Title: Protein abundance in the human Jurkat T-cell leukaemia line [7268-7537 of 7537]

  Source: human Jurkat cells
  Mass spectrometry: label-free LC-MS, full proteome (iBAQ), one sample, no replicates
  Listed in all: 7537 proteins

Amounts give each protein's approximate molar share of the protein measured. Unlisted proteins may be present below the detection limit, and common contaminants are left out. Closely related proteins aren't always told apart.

  Phospholipase D1 (PLD1)	0.42 ppm
  Scavenger receptor class A member 3 (SCARA3)	0.42 ppm
  Lysine-specific demethylase 5D (KDM5D)	0.42 ppm
  [Pyruvate dehydrogenase [acetyl-transferring]]-phosphatase 2, mitochondrial (PDP2)	0.42 ppm
  Polycomb group protein ASXL1 (ASXL1)	0.41 ppm
  Myotubularin-related protein 11 (MTMR11)	0.41 ppm
  INO80 complex subunit D (INO80D)	0.41 ppm
  Polypeptide N-acetylgalactosaminyltransferase 11 (GALNT11)	0.41 ppm
  Zinc finger protein 48 (ZNF48)	0.41 ppm
  Fibrosin-1-like protein (FBRSL1)	0.41 ppm
  Ankyrin repeat and SOCS box protein 8 (ASB8)	0.41 ppm
  Signal-induced proliferation-associated 1-like protein 2 (SIPA1L2)	0.4 ppm
  Neurobeachin-like protein 1 (NBEAL1)	0.4 ppm
  Ras-associated and pleckstrin homology domains-containing protein 1 (RAPH1)	0.4 ppm
  Sialate O-acetylesterase (SIAE)	0.4 ppm
  Scm-like with four MBT domains protein 2 (SFMBT2)	0.4 ppm
  Protein TASOR 2 (TASOR2)	0.4 ppm
  Band 4.1-like protein 1 (EPB41L1)	0.4 ppm
  Transcription factor 4 (TCF4)	0.39 ppm
  Rho guanine nucleotide exchange factor 10 (ARHGEF10)	0.39 ppm
  Desmoglein-3 (DSG3)	0.39 ppm
  Histone-lysine N-methyltransferase, H3 lysine-36 specific (NSD1)	0.39 ppm
  PDZ domain-containing protein 4 (PDZD4)	0.39 ppm
  FMR1-interacting protein NUFIP1 (NUFIP1)	0.38 ppm
  Tubulinyl-Tyr carboxypeptidase 1 (VASH1)	0.38 ppm
  Intermediate conductance calcium-activated potassium channel protein 4 (KCNN4)	0.38 ppm
  Fatty acyl-CoA reductase 2 (FAR2)	0.38 ppm
  Volume-regulated anion channel subunit LRRC8B (LRRC8B)	0.38 ppm
  Histone-lysine N-methyltransferase SETD1B (SETD1B)	0.38 ppm
  Thrombospondin-1 (THBS1)	0.37 ppm
  Proton-coupled amino acid transporter 1 (SLC36A1)	0.37 ppm
  Serine/threonine-protein kinase Sgk3 (SGK3)	0.37 ppm
  Solute carrier family 38 member 10 (SLC38A10)	0.37 ppm
  Caspase-1 (CASP1)	0.37 ppm
  Iroquois-class homeodomain protein IRX-5 (IRX5)	0.37 ppm
  Dystonin (DST)	0.37 ppm
  SH3 domain-binding protein 2 (SH3BP2)	0.37 ppm
  E3 ubiquitin-protein ligase Topors (TOPORS)	0.37 ppm
  Methyl-CpG-binding domain protein 1 (MBD1)	0.37 ppm
  Semaphorin-6A (SEMA6A)	0.37 ppm
  Epidermal growth factor receptor (EGFR)	0.37 ppm
  DENN domain-containing protein 2B (DENND2B)	0.37 ppm
  Splicing regulator ARVCF (ARVCF)	0.37 ppm
  Rho GTPase-activating protein 39 (ARHGAP39)	0.36 ppm
  Oligophrenin-1 (OPHN1)	0.36 ppm
  Secretogranin-3 (SCG3)	0.36 ppm
  Apoptosis-resistant E3 ubiquitin protein ligase 1 (AREL1)	0.36 ppm
  Obscurin (OBSCN)	0.36 ppm
  Ran-binding protein 6 (RANBP6)	0.36 ppm
  Adenylate cyclase type 9 (ADCY9)	0.36 ppm
  Protein LRATD2 (LRATD2)	0.36 ppm
  LIM/homeobox protein Lhx9 (LHX9)	0.36 ppm
  Capping protein-inhibiting regulator of actin dynamics (CRACD)	0.35 ppm
  Transcription factor HIVEP2 (HIVEP2)	0.35 ppm
  Protein AF-10 (MLLT10)	0.35 ppm
  Katanin-interacting protein (KATNIP)	0.35 ppm
  Centrosomal protein of 85 kDa-like (CEP85L)	0.35 ppm
  Zinc finger protein 40 (HIVEP1)	0.34 ppm
  StAR-related lipid transfer protein 13 (STARD13)	0.34 ppm
  UPF0606 protein KIAA1549 (KIAA1549)	0.34 ppm
  Zinc finger protein 770 (ZNF770)	0.34 ppm
  Cell adhesion molecule 2 (CADM2)	0.34 ppm
  Regulating synaptic membrane exocytosis protein 2 (RIMS2)	0.34 ppm
  Krueppel-like factor 10 (KLF10)	0.34 ppm
  Protein MAK16 homolog (MAK16)	0.33 ppm
  Procollagen C-endopeptidase enhancer 1 (PCOLCE)	0.33 ppm
  Prostaglandin E2 receptor EP4 subtype (PTGER4)	0.33 ppm
  Serine/threonine-protein kinase LATS1 (LATS1)	0.33 ppm
  Disks large homolog 5 (DLG5)	0.33 ppm
  CMP-N-acetylneuraminate-beta-galactosamide-alpha-2,3-sialyltransferase 4 (ST3GAL4)	0.33 ppm
  72 kDa type IV collagenase (MMP2)	0.33 ppm
  Brefeldin A-inhibited guanine nucleotide-exchange protein 3 (ARFGEF3)	0.32 ppm
  Oxysterol-binding protein-related protein 6 (OSBPL6)	0.32 ppm
  Transient receptor potential cation channel subfamily M member 2 (TRPM2)	0.32 ppm
  Voltage-dependent calcium channel subunit alpha-2/delta-2 (CACNA2D2)	0.32 ppm
  Zinc finger protein Rlf (RLF)	0.32 ppm
  WD repeat-containing protein 17 (WDR17)	0.32 ppm
  Nuclear protein MDM1 (MDM1)	0.32 ppm
  1-phosphatidylinositol 4,5-bisphosphate phosphodiesterase delta-1 (PLCD1)	0.32 ppm
  Probable C-mannosyltransferase DPY19L4 (DPY19L4)	0.32 ppm
  Putative E3 ubiquitin-protein ligase UNKL (UNKL)	0.31 ppm
  Sialic acid-binding Ig-like lectin 6 (SIGLEC6)	0.31 ppm
  Ankycorbin (RAI14)	0.31 ppm
  Protocadherin-16 (DCHS1)	0.31 ppm
  Rho GTPase-activating protein 18 (ARHGAP18)	0.31 ppm
  Death-associated protein kinase 1 (DAPK1)	0.31 ppm
  Zinc finger-containing ubiquitin peptidase 1 (ZUP1)	0.31 ppm
  Peroxisomal membrane protein 4 (PXMP4)	0.31 ppm
  Protein piccolo (PCLO)	0.31 ppm
  Contactin-associated protein-like 5 (CNTNAP5)	0.31 ppm
  DENN domain-containing protein 5A (DENND5A)	0.31 ppm
  GRB2-associated-binding protein 1 (GAB1)	0.3 ppm
  TBC1 domain family member 2A (TBC1D2)	0.3 ppm
  Tyrosine-protein kinase JAK2 (JAK2)	0.3 ppm
  Small G protein signaling modulator 2 (SGSM2)	0.3 ppm
  ELL-associated factor 2 (EAF2)	0.3 ppm
  Zinc finger protein 106 (ZNF106)	0.3 ppm
  General transcription factor II-I repeat domain-containing protein 1 (GTF2IRD1)	0.3 ppm
  C2 domain-containing protein 3 (C2CD3)	0.3 ppm
  Two pore channel protein 1 (TPCN1)	0.3 ppm
  LIM homeobox transcription factor 1-beta (LMX1B)	0.29 ppm
  Basement membrane-specific heparan sulfate proteoglycan core protein (HSPG2)	0.29 ppm
  SH2B adapter protein 2 (SH2B2)	0.29 ppm
  Zinc finger protein 462 (ZNF462)	0.29 ppm
  Laminin subunit gamma-1 (LAMC1)	0.29 ppm
  Centrosomal protein of 290 kDa (CEP290)	0.29 ppm
  GRAM domain-containing protein 2B (GRAMD2B)	0.28 ppm
  Fas-activated serine/threonine kinase (FASTK)	0.28 ppm
  Receptor-type tyrosine-protein phosphatase U (PTPRU)	0.28 ppm
  Germ cell-less protein-like 1 (GMCL1)	0.28 ppm
  Myosin-2 (MYH2)	0.28 ppm
  BCL2/adenovirus E1B 19 kDa protein-interacting protein 3 (BNIP3)	0.28 ppm
  Zinc finger protein 611 (ZNF611)	0.28 ppm
  HEAT repeat-containing protein 5A (HEATR5A)	0.28 ppm
  Transmembrane protein 143 (TMEM143)	0.27 ppm
  Cytoplasmic dynein 2 intermediate chain 1 (DYNC2I1)	0.27 ppm
  Serine/threonine-protein kinase N3 (PKN3)	0.27 ppm
  E3 ubiquitin-protein ligase TRIM47 (TRIM47)	0.27 ppm
  Zinc finger translocation-associated protein (ZFTA)	0.27 ppm
  Nesprin-3 (SYNE3)	0.27 ppm
  WD repeat and FYVE domain-containing protein 3 (WDFY3)	0.26 ppm
  Amyloid beta precursor protein binding family B member 1 (APBB1)	0.26 ppm
  Serine/threonine-protein kinase DCLK2 (DCLK2)	0.26 ppm
  Zinc finger protein 526 (ZNF526)	0.26 ppm
  Rho GTPase-activating protein 21 (ARHGAP21)	0.26 ppm
  Pleckstrin homology-like domain family B member 3 (PHLDB3)	0.26 ppm
  Inactive rhomboid protein 2 (RHBDF2)	0.26 ppm
  Centrosomal protein of 170 kDa protein B (CEP170B)	0.26 ppm
  Tensin-3 (TNS3)	0.26 ppm
  WD repeat-containing protein 35 (WDR35)	0.26 ppm
  DCC-interacting protein 13-beta (APPL2)	0.25 ppm
  Serpin B7 (SERPINB7)	0.25 ppm
  MORC family CW-type zinc finger protein 4 (MORC4)	0.25 ppm
  Glycine amidinotransferase, mitochondrial (GATM)	0.25 ppm
  Protein kintoun (DNAAF2)	0.25 ppm
  Vitamin K-dependent protein S (PROS1)	0.25 ppm
  Intraflagellar transport protein 70A (IFT70A)	0.24 ppm
  Transcription regulator protein BACH2 (BACH2)	0.24 ppm
  Proline-rich transmembrane protein 3 (PRRT3)	0.24 ppm
  ATP-binding cassette sub-family C member 5 (ABCC5)	0.24 ppm
  Bromodomain adjacent to zinc finger domain protein 2B (BAZ2B)	0.24 ppm
  Germinal-center associated nuclear protein (MCM3AP)	0.23 ppm
  Insulin-like growth factor-binding protein 5 (IGFBP5)	0.23 ppm
  DNA-binding protein RFX2 (RFX2)	0.23 ppm
  Centromere protein C (CENPC)	0.23 ppm
  CCAAT/enhancer-binding protein beta (CEBPB)	0.23 ppm
  Glutamate receptor ionotropic, kainate 2 (GRIK2)	0.23 ppm
  Monoglyceride lipase (MGLL)	0.22 ppm
  Intraflagellar transport protein 56 (IFT56)	0.22 ppm
  Zinc finger protein 92 homolog (ZFP92)	0.22 ppm
  Cell division cycle-associated protein 2 (CDCA2)	0.22 ppm
  Centrosome and spindle pole-associated protein 1 (CSPP1)	0.22 ppm
  Mitochondrial nicotinamide adenine dinucleotide transporter SLC25A52 (SLC25A52/SLC25A51)	0.22 ppm
  Zinc finger CCHC domain-containing protein 9 (ZCCHC9)	0.21 ppm
  Tripartite motif-containing protein 29 (TRIM29)	0.21 ppm
  Telomerase protein component 1 (TEP1)	0.21 ppm
  Tetratricopeptide repeat protein 39B (TTC39B)	0.21 ppm
  Protein YAE1 homolog (YAE1)	0.21 ppm
  PH domain leucine-rich repeat-containing protein phosphatase 1 (PHLPP1)	0.21 ppm
  Inositol polyphosphate-5-phosphatase A (INPP5A)	0.21 ppm
  Kelch-like protein 20 (KLHL20)	0.21 ppm
  GPI alpha-1,2-mannosyltransferase 3 (PIGB)	0.21 ppm
  FERM, ARHGEF and pleckstrin domain-containing protein 1 (FARP1)	0.21 ppm
  Ribitol 5-phosphate transferase FKRP (FKRP)	0.2 ppm
  Zinc finger protein 518A (ZNF518A)	0.2 ppm
  Methylcytosine dioxygenase TET2 (TET2)	0.2 ppm
  Nuclear receptor subfamily 1 group D member 2 (NR1D2)	0.2 ppm
  Pecanex-like protein 3 (PCNX3)	0.2 ppm
  Tyrosine-protein kinase Fgr (FGR)	0.2 ppm
  EMILIN-2 (EMILIN2)	0.19 ppm
  Transcription factor COE3 (EBF3/EBF2)	0.19 ppm
  Choline-phosphate cytidylyltransferase B (PCYT1B)	0.19 ppm
  Bis(monoacylglycero)phosphate synthase CLN5 (CLN5)	0.19 ppm
  Hepatocyte growth factor activator serine protease (HGFAC)	0.19 ppm
  Kinesin heavy chain isoform 5C (KIF5C)	0.19 ppm
  Teashirt homolog 3 (TSHZ3)	0.19 ppm
  F-BAR domain only protein 2 (FCHO2)	0.19 ppm
  Reversion-inducing cysteine-rich protein with Kazal motifs (RECK)	0.19 ppm
  Poly [ADP-ribose] polymerase tankyrase-2 (TNKS2)	0.19 ppm
  Integrator complex subunit 6-like (INTS6L)	0.19 ppm
  Rho guanine nucleotide exchange factor 40 (ARHGEF40)	0.18 ppm
  Single-strand DNA endonuclease ASTE1 (ASTE1)	0.18 ppm
  Myosin-8 (MYH8)	0.18 ppm
  Myosin-6 (MYH6)	0.18 ppm
  Zinc finger protein 532 (ZNF532)	0.18 ppm
  snRNA-activating protein complex subunit 1 (SNAPC1)	0.18 ppm
  Protein NYNRIN (NYNRIN)	0.18 ppm
  Zinc finger protein 614 (ZNF614)	0.18 ppm
  Prolyl 3-hydroxylase 3 (P3H3)	0.17 ppm
  Rap guanine nucleotide exchange factor 5 (RAPGEF5)	0.17 ppm
  Transcriptional-regulating factor 1 (TRERF1)	0.16 ppm
  BTB/POZ domain-containing protein 8 (BTBD8)	0.16 ppm
  Protein unc-13 homolog C (UNC13C)	0.16 ppm
  Bifunctional heparan sulfate N-deacetylase/N-sulfotransferase 1 (NDST1)	0.15 ppm
  Slit homolog 3 protein (SLIT3)	0.15 ppm
  G-protein-signaling modulator 2 (GPSM2)	0.15 ppm
  Fibroblast growth factor receptor substrate 2 (FRS2)	0.15 ppm
  Kinesin-like protein KIF26A (KIF26A)	0.15 ppm
  Synaptotagmin-11 (SYT11)	0.15 ppm
  P2Y purinoceptor 2 (P2RY2)	0.15 ppm
  Rho guanine nucleotide exchange factor 28 (ARHGEF28)	0.14 ppm
  Retinol dehydrogenase 10 (RDH10)	0.14 ppm
  Phospholipase D2 (PLD2)	0.14 ppm
  Protein MTSS 1 (MTSS1)	0.14 ppm
  SH2 domain-containing adapter protein B (SHB)	0.14 ppm
  Protein phosphatase 1 regulatory subunit 16A (PPP1R16A)	0.14 ppm
  Rho guanine nucleotide exchange factor 5 (ARHGEF5)	0.14 ppm
  Receptor tyrosine-protein kinase erbB-3 (ERBB3)	0.14 ppm
  Plakophilin-2 (PKP2)	0.14 ppm
  VPS10 domain-containing receptor SorCS1 (SORCS1)	0.14 ppm
  Tyrosine-protein phosphatase non-receptor type 12 (PTPN12)	0.14 ppm
  Nuclear autoantigen Sp-100 (SP100)	0.14 ppm
  ATPase family AAA domain-containing protein 2 (ATAD2)	0.14 ppm
  Beta-1,4 N-acetylgalactosaminyltransferase 1 (B4GALNT1)	0.14 ppm
  Signal transducer and activator of transcription 5A (STAT5A)	0.13 ppm
  TBC1 domain family member 9 (TBC1D9)	0.13 ppm
  Pleckstrin homology domain-containing family A member 6 (PLEKHA6)	0.13 ppm
  Ras and Rab interactor 3 (RIN3)	0.13 ppm
  Vang-like protein 2 (VANGL2)	0.13 ppm
  C1GALT1-specific chaperone 1 (C1GALT1C1)	0.13 ppm
  Thrombospondin-3 (THBS3)	0.13 ppm
  Cellular tumor antigen p53 (TP53)	0.12 ppm
  Synaptotagmin-2 (SYT2)	0.12 ppm
  Lysine-specific demethylase 5B (KDM5B)	0.12 ppm
  Myomesin-2 (MYOM2)	0.12 ppm
  Transcription factor SOX-13 (SOX13)	0.12 ppm
  Roundabout homolog 2 (ROBO2)	0.12 ppm
  Volume-regulated anion channel subunit LRRC8E (LRRC8E)	0.12 ppm
  Protein spire homolog 1 (SPIRE1)	0.12 ppm
  RB-associated KRAB zinc finger protein (RBAK)	0.12 ppm
  Interleukin-6 receptor subunit beta (IL6ST)	0.12 ppm
  Rho guanine nucleotide exchange factor TIAM2 (TIAM2)	0.12 ppm
  FERM, ARHGEF and pleckstrin domain-containing protein 2 (FARP2)	0.11 ppm
  Tubby-related protein 4 (TULP4)	0.11 ppm
  Caskin-1 (CASKIN1)	0.11 ppm
  Protocadherin-7 (PCDH7)	0.1 ppm
  Rho guanine nucleotide exchange factor 17 (ARHGEF17)	0.1 ppm
  Torsin-4A (TOR4A)	0.1 ppm
  Protein PEAK3 (PEAK3)	0.1 ppm
  Protein TALPID3 (KIAA0586)	0.1 ppm
  Glutamate receptor ionotropic, delta-1 (GRID1)	0.094 ppm
  Zinc finger homeobox protein 3 (ZFHX3)	0.09 ppm
  Tyrosine-protein phosphatase non-receptor type 13 (PTPN13)	0.089 ppm
  PR domain zinc finger protein 2 (PRDM2)	0.087 ppm
  PH-interacting protein (PHIP)	0.087 ppm
  Zinc finger homeobox protein 4 (ZFHX4)	0.083 ppm
  Extracellular matrix organizing protein FRAS1 (FRAS1)	0.082 ppm
  P2X purinoceptor 7 (P2RX7)	0.08 ppm
  Inner centromere protein (INCENP)	0.08 ppm
  Plexin-A3 (PLXNA3)	0.079 ppm
  Rho GTPase-activating protein 7 (DLC1)	0.075 ppm
  E3 ubiquitin-protein ligase SMURF1 (SMURF1)	0.075 ppm
  Protein sel-1 homolog 3 (SEL1L3)	0.069 ppm
  Chondroitin sulfate synthase 2 (CHPF)	0.068 ppm
  Rho GTPase-activating protein 42 (ARHGAP42)	0.065 ppm
  E3 ubiquitin-protein ligase TRIM36 (TRIM36)	0.065 ppm
  Protein bassoon (BSN)	0.064 ppm
  Multiple epidermal growth factor-like domains protein 8 (MEGF8)	0.063 ppm
  Latent-transforming growth factor beta-binding protein 1 (LTBP1)	0.059 ppm
  SH3 and multiple ankyrin repeat domains protein 2 (SHANK2)	0.055 ppm
  Ligand-dependent corepressor (LCOR)	0.055 ppm
  Atrial natriuretic peptide receptor 2 (NPR2)	0.054 ppm
  Probable phospholipid-transporting ATPase IIA (ATP9A)	0.048 ppm
  Protein FAM83G (FAM83G)	0.044 ppm
  LON peptidase N-terminal domain and RING finger protein 2 (LONRF2)	0.043 ppm
  Obscurin-like protein 1 (OBSL1)	0.034 ppm
  Ral guanine nucleotide dissociation stimulator-like 1 (RGL1)	0.031 ppm
  Collagen alpha-1(XXI) chain (COL21A1)	0.031 ppm
  Receptor-type tyrosine-protein phosphatase-like N (PTPRN)	0.029 ppm
  Ubiquitin carboxyl-terminal hydrolase 31 (USP31)	0.019 ppm